# Ensconsin, isoform F (ens) in Drosophila melanogaster

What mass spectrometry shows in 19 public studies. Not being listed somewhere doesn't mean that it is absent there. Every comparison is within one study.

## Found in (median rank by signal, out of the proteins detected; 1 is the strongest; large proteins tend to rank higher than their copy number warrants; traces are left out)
S2R+ cells; #990 of 4200 (1 study)
testis; #1200 of 5700 (1 study)
flight muscle; #790 of 2200 (1 study)
prepupa; #1400 of 6900 (1 study)
whole body; #1400 of 4900 (2 studies, 130 to 2700)
female reproductive tract; #860 of 1700 (1 study)
embryo; #860 of 1600 (1 study)
larva; #1600 of 5100 (2 studies, 1000 to 2200)
head; #2100 of 5300 (3 studies, 1400 to 2400)

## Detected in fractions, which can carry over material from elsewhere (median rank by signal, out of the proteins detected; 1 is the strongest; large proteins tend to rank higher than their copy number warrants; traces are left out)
L2-4 cells, chromatin; #720 of 3400 (1 study)
S2 cells, lipid droplets; #830 of 4100 (1 study)
L2-4 cells, final pellet; #770 of 3300 (1 study)
Kc167 cells, nucleus; #940 of 3600 (1 study)
L2-4 cells, soluble nuclear extract; #1100 of 3800 (1 study)

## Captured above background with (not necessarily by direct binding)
Golgi Mgat2-TurboID vs lacZ without TurboID [NeutrAvidin pull-downs of biotinylated proteins from fat body of Drosophila melanogaster larvae 6 h after wing imaginal disc ablation]: 3.1x (n=3)
cytosolic V5-TurboID vs lacZ without TurboID [NeutrAvidin pull-downs of biotinylated proteins from fat body of Drosophila melanogaster larvae 6 h after wing imaginal disc ablation]: 34x (n=3)
cytosolic V5-TurboID vs lacZ without TurboID [NeutrAvidin pull-downs of biotinylated proteins from fat body of Drosophila melanogaster larvae 0 h after wing imaginal disc ablation]: 3.7x (n=3)
cytosolic V5-TurboID vs lacZ without TurboID [NeutrAvidin pull-downs of biotinylated proteins from fat body of non-ablated Drosophila melanogaster larvae, sampled at the 0 h time point]: 57x (n=3)
anti-BRP immunoprecipitation vs IgG control [immunoprecipitates from synaptosome preparations of adult Drosophila melanogaster heads]: 21x (n=4)
Vasa-GFP pull-down vs GFP alone [anti-GFP pull-downs from ovaries of transgenic Drosophila melanogaster flies]: quantified only in Vasa (n=3)
hangover-GFP anti-GFP IP vs untagged control anti-GFP IP [nuclear extracts of Drosophila S2 cells]: 3.5x (n=3)

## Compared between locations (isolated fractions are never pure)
jump muscle vs flight muscle [Drosophila melanogaster]: 1.5x lower (n=2)